Title: Psmb4, Proteasome subunit beta, Cricetulus griseus

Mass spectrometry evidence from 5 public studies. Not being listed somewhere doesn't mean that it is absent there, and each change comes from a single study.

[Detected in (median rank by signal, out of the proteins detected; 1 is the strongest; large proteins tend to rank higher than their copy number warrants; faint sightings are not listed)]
  CHO-K1GS cells  #470 of 4700 (1 study)
  CHO-K1 cells  #700 of 4400 (3 studies, 160 to 1000)

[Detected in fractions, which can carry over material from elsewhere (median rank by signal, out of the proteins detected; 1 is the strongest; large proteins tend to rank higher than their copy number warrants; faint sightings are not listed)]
  CHO cells, culture medium  #230 of 1400 (1 study)

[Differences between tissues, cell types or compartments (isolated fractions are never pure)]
  Cricetulus griseus CHO-K1 cells; small extracellular vesicles vs microvesicles, late death phase: quantified only in EV late death (n=2)